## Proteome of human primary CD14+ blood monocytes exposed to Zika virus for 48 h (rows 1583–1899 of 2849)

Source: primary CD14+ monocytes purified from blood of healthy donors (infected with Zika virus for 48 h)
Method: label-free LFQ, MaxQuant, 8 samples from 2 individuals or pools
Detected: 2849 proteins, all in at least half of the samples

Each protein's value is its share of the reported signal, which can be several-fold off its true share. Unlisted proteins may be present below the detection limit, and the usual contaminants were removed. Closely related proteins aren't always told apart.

Maspardin (SPG21): 42 ppm; RNA-binding protein 8A (RBM8A): 42 ppm; Long-chain fatty acid transport protein 1 (SLC27A1): 41 ppm; DENN domain-containing protein 10 (DENND10/DENND10P1): 41 ppm; Protein unc-93 homolog B1 (UNC93B1): 41 ppm; N-sulphoglucosamine sulphohydrolase (SGSH): 41 ppm; SID1 transmembrane family member 2 (SIDT2): 41 ppm; Low affinity immunoglobulin gamma Fc region receptor II-c (FCGR2C/FCGR2B): 41 ppm; NADH dehydrogenase [ubiquinone] 1 alpha subcomplex subunit 11 (NDUFA11): 41 ppm; MICOS complex subunit MIC19 (CHCHD3): 41 ppm; Ubiquitin carboxyl-terminal hydrolase isozyme L3 (UCHL3): 41 ppm; 26S proteasome non-ATPase regulatory subunit 9 (PSMD9): 40 ppm; Proline-, glutamic acid- and leucine-rich protein 1 (PELP1): 40 ppm; Eukaryotic translation initiation factor 4 gamma 1 (EIF4G1): 40 ppm; Torsin-1A (TOR1A): 40 ppm; Guanine nucleotide exchange factor VAV2 (VAV2): 40 ppm; Sorbitol dehydrogenase (SORD): 40 ppm; Adenylate kinase 4, mitochondrial (AK4): 40 ppm; DNA mismatch repair protein Msh2 (MSH2): 40 ppm; Oxysterol-binding protein-related protein 11 (OSBPL11): 40 ppm; Nuclear pore complex protein Nup133 (NUP133): 40 ppm; Protein canopy homolog 2 (CNPY2): 40 ppm; Transcription factor p65 (RELA): 40 ppm; Integrator complex subunit 1 (INTS1): 39 ppm; Small nuclear ribonucleoprotein E (SNRPE): 39 ppm; COMM domain-containing protein 2 (COMMD2): 39 ppm; P2X purinoceptor 4 (P2RX4): 39 ppm; Translocon-associated protein subunit gamma (SSR3): 39 ppm; Interferon-induced, double-stranded RNA-activated protein kinase (EIF2AK2): 39 ppm; Receptor-type tyrosine-protein phosphatase eta (PTPRJ): 39 ppm.
Methylmalonate-semialdehyde/malonate-semialdehyde dehydrogenase [acylating], mitochondrial (ALDH6A1): 39 ppm; Macrophage-expressed gene 1 protein (MPEG1): 39 ppm; Golgi reassembly-stacking protein 2 (GORASP2): 38 ppm; Antiviral innate immune response effector IFIT1 (IFIT1): 38 ppm; Ribose-phosphate pyrophosphokinase 2 (PRPS2): 38 ppm; Protein mono-ADP-ribosyltransferase PARP9 (PARP9): 38 ppm; Proteolipid protein 2 (PLP2): 38 ppm; DAZ-associated protein 1 (DAZAP1): 38 ppm; Rab3 GTPase-activating protein non-catalytic subunit (RAB3GAP2): 38 ppm; Protein kish-A (TMEM167A): 38 ppm; Cell division cycle and apoptosis regulator protein 1 (CCAR1): 38 ppm; Eukaryotic initiation factor 4A-II (EIF4A2): 38 ppm; 2'-5'-oligoadenylate synthase 1 (OAS1): 38 ppm; Protein SGT1 homolog (SUGT1): 38 ppm; Endophilin-B1 (SH3GLB1): 37 ppm; Tubulin alpha-1C chain (TUBA1C): 37 ppm; Protein disulfide-isomerase A5 (PDIA5): 37 ppm; Mitochondrial Rho GTPase 1 (RHOT1): 37 ppm; Pleiotropic regulator 1 (PLRG1): 37 ppm; Stromal membrane-associated protein 2 (SMAP2): 37 ppm; DNA-directed RNA polymerase II subunit RPB1 (POLR2A): 37 ppm; Apolipoprotein B receptor (APOBR): 37 ppm; Large proline-rich protein BAG6 (BAG6): 37 ppm; Transcription initiation factor TFIID subunit 1-like (TAF1L/TAF1): 37 ppm; Serine/threonine-protein kinase TAO3 (TAOK3): 37 ppm; Astrocytic phosphoprotein PEA-15 (PEA15): 37 ppm; 2'-5'-oligoadenylate synthase-like protein (OASL): 37 ppm; Ras-related protein R-Ras (RRAS): 37 ppm; H/ACA ribonucleoprotein complex subunit 1 (GAR1): 37 ppm; Oxygen-dependent coproporphyrinogen-III oxidase, mitochondrial (CPOX): 37 ppm.
Peptidyl-prolyl cis-trans isomerase FKBP3 (FKBP3): 37 ppm; Cold shock domain-containing protein E1 (CSDE1): 37 ppm; Guanylate-binding protein 5 (GBP5): 37 ppm; Transcription factor A, mitochondrial (TFAM): 37 ppm; Transmembrane emp24 domain-containing protein 4 (TMED4): 36 ppm; DNA-directed RNA polymerase II subunit RPB2 (POLR2B): 36 ppm; Charged multivesicular body protein 1b (CHMP1B): 36 ppm; Glutaryl-CoA dehydrogenase, mitochondrial (GCDH): 36 ppm; Regulation of nuclear pre-mRNA domain-containing protein 1B (RPRD1B): 36 ppm; Chitinase domain-containing protein 1 (CHID1): 36 ppm; Acyl-CoA:lysophosphatidylglycerol acyltransferase 1 (LPGAT1): 36 ppm; Polypeptide N-acetylgalactosaminyltransferase 2 (GALNT2): 36 ppm; BRCA2 and CDKN1A-interacting protein (BCCIP): 36 ppm; ATP synthase F(0) complex subunit k, mitochondrial (ATP5MK): 36 ppm; Beta-actin-like protein 2 (ACTBL2): 36 ppm; Uridine 5'-monophosphate synthase (UMPS): 36 ppm; Charged multivesicular body protein 2a (CHMP2A): 36 ppm; Semaphorin-6B (SEMA6B): 36 ppm; Cullin-2 (CUL2): 36 ppm; Beta-centractin (ACTR1B): 36 ppm; Raftlin (RFTN1): 36 ppm; Dedicator of cytokinesis protein 4 (DOCK4): 36 ppm; Pantetheinase (VNN1): 36 ppm; Testis-expressed protein 10 (TEX10): 36 ppm; Mitochondrial dicarboxylate carrier (SLC25A10): 35 ppm; THO complex subunit 2 (THOC2): 35 ppm; CDK5 regulatory subunit-associated protein 3 (CDK5RAP3): 35 ppm; HLA class II histocompatibility antigen, DP alpha 1 chain (HLA-DPA1): 35 ppm; ATP-binding cassette sub-family D member 1 (ABCD1): 35 ppm; Guanine nucleotide-binding protein subunit beta-4 (GNB4): 35 ppm.
Vacuolar protein-sorting-associated protein 36 (VPS36): 35 ppm; eIF5-mimic protein 1 (BZW2): 35 ppm; Polyadenylate-binding protein 2 (PABPN1): 35 ppm; Eukaryotic translation initiation factor 5B (EIF5B): 35 ppm; Cytochrome P450 1B1 (CYP1B1): 35 ppm; Acyl-CoA dehydrogenase family member 10 (ACAD10): 35 ppm; Eukaryotic peptide chain release factor GTP-binding subunit ERF3A (GSPT1): 35 ppm; Proteasome subunit beta type-6 (PSMB6): 35 ppm; Mitogen-activated protein kinase 15 (MAPK15): 35 ppm; IgG receptor FcRn large subunit p51 (FCGRT): 34 ppm; Phosphoribosylformylglycinamidine synthase (PFAS): 34 ppm; COMM domain-containing protein 4 (COMMD4): 34 ppm; Deaminated glutathione amidase (NIT1): 34 ppm; Gamma-enolase (ENO2): 34 ppm; Prostaglandin G/H synthase 1 (PTGS1): 34 ppm; Protein sel-1 homolog 1 (SEL1L): 34 ppm; Glypican-4 (GPC4): 34 ppm; Cytoplasmic dynein 1 intermediate chain 2 (DYNC1I2): 34 ppm; Bcl-2-like protein 13 (BCL2L13): 34 ppm; Formin-binding protein 1 (FNBP1): 34 ppm; Beta-catenin-like protein 1 (CTNNBL1): 34 ppm; Translocation protein SEC62 (SEC62): 34 ppm; Nucleolar RNA helicase 2 (DDX21): 34 ppm; Protein farnesyltransferase/geranylgeranyltransferase type-1 subunit alpha (FNTA): 34 ppm; Cytochrome c oxidase subunit 7A2, mitochondrial (COX7A2): 34 ppm; Heat shock protein beta-1 (HSPB1): 33 ppm; Methylcrotonoyl-CoA carboxylase subunit alpha, mitochondrial (MCCC1): 33 ppm; Signal transducer and activator of transcription 2 (STAT2): 33 ppm; Muscleblind-like protein 2 (MBNL2/MBNL1/MBNL3): 33 ppm; GPI-anchor transamidase component PIGT (PIGT): 33 ppm.
Haloacid dehalogenase-like hydrolase domain-containing protein 2 (HDHD2): 33 ppm; Ras and Rab interactor 3 (RIN3): 33 ppm; Large ribosomal subunit protein eL43 (RPL37A): 33 ppm; Cytochrome b-c1 complex subunit 7 (UQCRB): 33 ppm; Ras-related protein Rab-24 (RAB24): 33 ppm; D-beta-hydroxybutyrate dehydrogenase, mitochondrial (BDH1): 33 ppm; G protein-coupled receptor kinase 6 (GRK6): 33 ppm; Protein FAM98B (FAM98B): 33 ppm; Major facilitator superfamily domain-containing protein 10 (MFSD10): 33 ppm; Aldehyde dehydrogenase 1A1 (ALDH1A1): 33 ppm; Cleavage and polyadenylation specificity factor subunit 2 (CPSF2): 33 ppm; Importin-9 (IPO9): 33 ppm; Elongin-C (ELOC): 33 ppm; U6 snRNA-associated Sm-like protein LSm2 (LSM2): 32 ppm; Transportin-3 (TNPO3): 32 ppm; Heme-binding protein 1 (HEBP1): 32 ppm; Acyl-CoA-binding protein (DBI): 32 ppm; Tubulin alpha-1A chain (TUBA1A/TUBA3D/TUBA3C/…): 32 ppm; RAS guanyl-releasing protein 2 (RASGRP2): 32 ppm; Putative RNA-binding protein Luc7-like 2 (LUC7L2): 32 ppm; mRNA export factor RAE1 (RAE1): 32 ppm; Succinate dehydrogenase cytochrome b560 subunit, mitochondrial (SDHC): 32 ppm; Cleavage and polyadenylation specificity factor subunit 7 (CPSF7): 32 ppm; Protein spinster homolog 1 (SPNS1): 32 ppm; RNA helicase aquarius (AQR): 32 ppm; E3 ubiquitin-protein ligase RNF13 (RNF13): 32 ppm; Guanine nucleotide-exchange factor SEC12 (PREB): 32 ppm; V-type proton ATPase subunit G 1 (ATP6V1G1): 32 ppm; Neurolysin, mitochondrial (NLN): 31 ppm; Lysosomal acid glucosylceramidase (GBA1): 31 ppm.
Dolichyl-diphosphooligosaccharide--protein glycosyltransferase subunit DAD1 (DAD1): 31 ppm; Nucleoporin p54 (NUP54): 31 ppm; U6 snRNA-associated Sm-like protein LSm3 (LSM3): 31 ppm; Diacylglycerol lipase-beta (DAGLB): 31 ppm; Mixed lineage kinase domain-like protein (MLKL): 31 ppm; Histone deacetylase 1 (HDAC1): 31 ppm; Histidine--tRNA ligase, cytoplasmic (HARS1): 31 ppm; Sorting nexin-18 (SNX18): 31 ppm; Leukocyte immunoglobulin-like receptor subfamily B member 4 (LILRB4): 31 ppm; GDP-mannose 4,6 dehydratase (GMDS): 31 ppm; MOB kinase activator 3A (MOB3A): 31 ppm; Selenide, water dikinase 1 (SEPHS1): 31 ppm; WD repeat- and FYVE domain-containing protein 4 (WDFY4): 31 ppm; Insulin-like growth factor 2 mRNA-binding protein 2 (IGF2BP2): 31 ppm; Delta-aminolevulinic acid dehydratase (ALAD): 31 ppm; FAS-associated factor 2 (FAF2): 31 ppm; Dual specificity mitogen-activated protein kinase kinase 2 (MAP2K2): 31 ppm; Translation initiation factor eIF2B subunit delta (EIF2B4): 31 ppm; Prolyl 3-hydroxylase 1 (P3H1): 31 ppm; Ribosyldihydronicotinamide dehydrogenase [quinone] (NQO2): 31 ppm; MOB kinase activator 1A (MOB1A/MOB1B): 31 ppm; Peptidyl-prolyl cis-trans isomerase FKBP2 (FKBP2): 31 ppm; Bifunctional 3'-phosphoadenosine 5'-phosphosulfate synthase 2 (PAPSS2): 31 ppm; Vacuolar protein sorting-associated protein 51 homolog (VPS51): 31 ppm; COMM domain-containing protein 8 (COMMD8): 31 ppm; DmX-like protein 2 (DMXL2): 30 ppm; Microtubule-associated protein RP/EB family member 2 (MAPRE2): 30 ppm; Growth hormone-inducible transmembrane protein (GHITM): 30 ppm; Protein unc-45 homolog A (UNC45A): 30 ppm; Sterile alpha motif domain-containing protein 9 (SAMD9): 30 ppm.
Complement decay-accelerating factor (CD55): 30 ppm; Short/branched chain specific acyl-CoA dehydrogenase, mitochondrial (ACADSB): 30 ppm; Inosine triphosphate pyrophosphatase (ITPA): 30 ppm; Mitochondrial carrier homolog 1 (MTCH1): 30 ppm; Galectin-9 (LGALS9): 30 ppm; Reticulocalbin-1 (RCN1): 30 ppm; C-terminal-binding protein 2 (CTBP2): 30 ppm; Nuclear pore complex protein Nup85 (NUP85): 30 ppm; Forkhead-associated domain-containing protein 1 (FHAD1): 30 ppm; Radixin (RDX): 30 ppm; RNA 3'-terminal phosphate cyclase (RTCA): 30 ppm; Golgi apparatus protein 1 (GLG1): 30 ppm; Guanine nucleotide-binding protein subunit alpha-13 (GNA13): 30 ppm; Large ribosomal subunit protein P2 (RPLP2): 30 ppm; Malignant T-cell-amplified sequence 1 (MCTS1): 30 ppm; Vesicle transport protein GOT1B (GOLT1B): 30 ppm; Selenoprotein F (SELENOF): 30 ppm; Ornithine aminotransferase, mitochondrial (OAT): 30 ppm; Clathrin interactor 1 (CLINT1): 29 ppm; Signal transducer and activator of transcription 5B (STAT5B): 29 ppm; Protein transport protein Sec24A (SEC24A): 29 ppm; Stromal cell-derived factor 2-like protein 1 (SDF2L1): 29 ppm; DNA-directed RNA polymerases I, II, and III subunit RPABC1 (POLR2E): 29 ppm; RNA-binding protein FXR1 (FXR1): 29 ppm; Histone deacetylase complex subunit SAP18 (SAP18): 29 ppm; Glutamine-dependent NAD(+) synthetase (NADSYN1): 29 ppm; Sterol-4-alpha-carboxylate 3-dehydrogenase, decarboxylating (NSDHL): 29 ppm; Serine-protein kinase ATM (ATM): 29 ppm; Chaperone Ric-8A (RIC8A): 29 ppm; Schlafen family member 5 (SLFN5): 29 ppm.
Queuosine 5'-phosphate N-glycosylase/hydrolase (QNG1): 29 ppm; Arf-GAP with SH3 domain, ANK repeat and PH domain-containing protein 1 (ASAP1): 29 ppm; Interferon-inducible double-stranded RNA-dependent protein kinase activator A (PRKRA): 29 ppm; Tropomyosin alpha-4 chain (TPM4/TPM2): 29 ppm; Procollagen-lysine,2-oxoglutarate 5-dioxygenase 1 (PLOD1): 29 ppm; Trafficking protein particle complex subunit 5 (TRAPPC5): 29 ppm; Mitochondrial import receptor subunit TOM70 (TOMM70): 29 ppm; Splicing factor 3B subunit 2 (SF3B2): 29 ppm; Mitochondrial-processing peptidase subunit alpha (PMPCA): 28 ppm; Mitochondrial import receptor subunit TOM22 homolog (TOMM22): 28 ppm; E3 ubiquitin-protein ligase CBL (CBL): 28 ppm; Very-long-chain (3R)-3-hydroxyacyl-CoA dehydratase 3 (HACD3): 28 ppm; Adenosine 5'-monophosphoramidase HINT1 (HINT1): 28 ppm; Cohesin subunit SA-2 (STAG2): 28 ppm; ER lumen protein-retaining receptor 2 (KDELR2): 28 ppm; Armadillo repeat-containing protein 8 (ARMC8): 28 ppm; Branched-chain alpha-ketoacid dehydrogenase kinase (BCKDK): 28 ppm; Arf-GAP with dual PH domain-containing protein 1 (ADAP1): 28 ppm; Tubulin gamma-1 chain (TUBG1/TUBG2): 28 ppm; Vesicle-associated membrane protein 7 (VAMP7): 28 ppm; E3 SUMO-protein ligase ZBED1 (ZBED1): 28 ppm; Far upstream element-binding protein 3 (FUBP3): 28 ppm; Importin subunit alpha-3 (KPNA4): 28 ppm; Mitochondrial-processing peptidase subunit beta (PMPCB): 28 ppm; GPI-anchor transamidase (PIGK): 28 ppm; Vigilin (HDLBP): 28 ppm; Vacuole membrane protein 1 (VMP1): 28 ppm; Ataxin-10 (ATXN10): 28 ppm; FYVE, RhoGEF and PH domain-containing protein 3 (FGD3): 28 ppm; Adaptin ear-binding coat-associated protein 2 (NECAP2): 28 ppm.
Dihydropteridine reductase (QDPR): 28 ppm; Coatomer subunit epsilon (COPE): 28 ppm; Small nuclear ribonucleoprotein F (SNRPF): 28 ppm; NAD(P)H-hydrate epimerase (NAXE): 28 ppm; Ubiquitin-fold modifier-conjugating enzyme 1 (UFC1): 28 ppm; Bifunctional polynucleotide phosphatase/kinase (PNKP): 27 ppm; Sphingomyelin phosphodiesterase 4 (SMPD4): 27 ppm; Phosphoribosyl pyrophosphate synthase-associated protein 1 (PRPSAP1): 27 ppm; CD48 antigen (CD48): 27 ppm; Actin-binding protein WASF2 (WASF2): 27 ppm; Alpha-1,3-mannosyl-glycoprotein 2-beta-N-acetylglucosaminyltransferase (MGAT1): 27 ppm; RAC-alpha serine/threonine-protein kinase (AKT1): 27 ppm; Huntingtin (HTT): 27 ppm; Phenylalanine--tRNA ligase alpha subunit (FARSA): 27 ppm; NIF3-like protein 1 (NIF3L1): 27 ppm; Succinate dehydrogenase [ubiquinone] cytochrome b small subunit, mitochondrial (SDHD): 27 ppm; Branched-chain-amino-acid aminotransferase, cytosolic (BCAT1): 27 ppm; SAM domain-containing protein SAMSN-1 (SAMSN1): 27 ppm; Arf-GAP with coiled-coil, ANK repeat and PH domain-containing protein 1 (ACAP1): 27 ppm; Exocyst complex component 5 (EXOC5): 27 ppm; Trafficking protein particle complex subunit 11 (TRAPPC11): 27 ppm; Retinoid-inducible serine carboxypeptidase (SCPEP1): 27 ppm; Acyl-coenzyme A thioesterase 13 (ACOT13): 27 ppm; Nucleoporin Nup43 (NUP43): 27 ppm; Paired immunoglobulin-like type 2 receptor alpha (PILRA): 27 ppm; WD repeat-containing protein 5 (WDR5): 27 ppm; Transcription factor ETV6 (ETV6): 27 ppm; Derlin-1 (DERL1): 27 ppm; Aladin (AAAS): 27 ppm; NADH dehydrogenase [ubiquinone] 1 beta subcomplex subunit 3 (NDUFB3): 27 ppm.
Tyrosine-protein phosphatase non-receptor type 11 (PTPN11): 27 ppm; Gamma-glutamylcyclotransferase (GGCT): 27 ppm; NXPE family member 4 (NXPE4): 26 ppm; RNA-binding protein 12 (RBM12): 26 ppm; Junctional adhesion molecule A (F11R): 26 ppm; Histone deacetylase 2 (HDAC2): 26 ppm; Mesencephalic astrocyte-derived neurotrophic factor (MANF): 26 ppm; Transmembrane 9 superfamily member 4 (TM9SF4): 26 ppm; Spliceosome associated factor 3, U4/U6 recycling protein (SART3): 26 ppm; Transmembrane protein 176B (TMEM176B): 26 ppm; Symplekin (SYMPK): 26 ppm; Cullin-3 (CUL3): 26 ppm; Rho guanine nucleotide exchange factor TIAM1 (TIAM1): 26 ppm; Phosphatidylinositol 4,5-bisphosphate 3-kinase catalytic subunit delta isoform (PIK3CD): 26 ppm; Nucleobindin-1 (NUCB1): 26 ppm; Solute carrier family 35 member F6 (SLC35F6): 26 ppm; F-box-like/WD repeat-containing protein TBL1XR1 (TBL1XR1): 26 ppm; Trafficking protein particle complex subunit 3 (TRAPPC3): 26 ppm; Abl interactor 1 (ABI1/ABI2): 25 ppm; Ribosome biogenesis protein BRX1 homolog (BRIX1): 25 ppm; 5'-3' exonuclease PLD3 (PLD3): 25 ppm; Protein NipSnap homolog 1 (NIPSNAP1): 25 ppm; ARF GTPase-activating protein GIT2 (GIT2): 25 ppm; Small ribosomal subunit protein uS19 (RPS15): 25 ppm; [Pyruvate dehydrogenase [acetyl-transferring]]-phosphatase 1, mitochondrial (PDP1): 25 ppm; Replication protein A 14 kDa subunit (RPA3): 25 ppm; Sigma non-opioid intracellular receptor 1 (SIGMAR1): 25 ppm; Spermine synthase (SMS): 25 ppm; Protein phosphatase 1A (PPM1A): 25 ppm; ER membrane protein complex subunit 2 (EMC2): 25 ppm.
Transcription elongation regulator 1 (TCERG1): 25 ppm; 2',5'-phosphodiesterase 12 (PDE12): 25 ppm; Ubiquitin-like domain-containing CTD phosphatase 1 (UBLCP1): 25 ppm; Protein transport protein Sec24D (SEC24D): 25 ppm; Small COPII coat GTPase SAR1A (SAR1A): 25 ppm; ER membrane protein complex subunit 3 (EMC3): 25 ppm; Crooked neck-like protein 1 (CRNKL1): 25 ppm; Lys-63-specific deubiquitinase BRCC36 (BRCC3): 25 ppm; Kinesin-1 heavy chain (KIF5B): 25 ppm; Ubiquitin-like protein NEDD8 (NEDD8): 25 ppm; DNA-directed RNA polymerase II subunit RPB3 (POLR2C): 25 ppm; Structural maintenance of chromosomes protein 1A (SMC1A): 25 ppm; Probable cytosolic iron-sulfur protein assembly protein CIAO1 (CIAO1): 25 ppm; Clathrin light chain A (CLTA): 25 ppm; Ribose-5-phosphate isomerase (RPIA): 24 ppm; ATP-binding cassette sub-family B member 10, mitochondrial (ABCB10): 24 ppm; Splicing factor 3A subunit 2 (SF3A2): 24 ppm.